**TGGT1_293770, chitinase-like protein CLP1, Toxoplasma gondii**

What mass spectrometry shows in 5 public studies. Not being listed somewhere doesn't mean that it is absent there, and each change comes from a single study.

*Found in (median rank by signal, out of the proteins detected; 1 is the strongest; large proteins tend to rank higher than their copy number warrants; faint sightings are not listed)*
- tachyzoites [no. 900 of 4400 (3 studies, 660 to 1300)]
- cultured cells [no. 820 of 2600 (1 study)]

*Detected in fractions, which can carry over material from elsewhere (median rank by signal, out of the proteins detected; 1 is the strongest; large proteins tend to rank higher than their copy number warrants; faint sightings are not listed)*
- tachyzoites, secreted proteins [no. 170 of 610 (1 study)]